**H3-3A – Histone H3, Canis lupus**

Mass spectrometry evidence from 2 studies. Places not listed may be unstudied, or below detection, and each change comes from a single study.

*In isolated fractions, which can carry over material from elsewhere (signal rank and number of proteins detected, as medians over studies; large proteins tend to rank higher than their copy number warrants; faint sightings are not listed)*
- cecum, mucus: rank 130 of 2700 (1 study)
- MDCK cells, extracellular vesicles: rank 72 of 780 (1 study)
- ileum, mucus: rank 260 of 3100 (1 study)
- duodenum, mucus: rank 490 of 3300 (1 study)
- proximal colon, mucus: rank 570 of 3200 (1 study)
- jejunum, mucus: rank 660 of 3500 (1 study)
- distal colon, mucus: rank 680 of 3600 (1 study)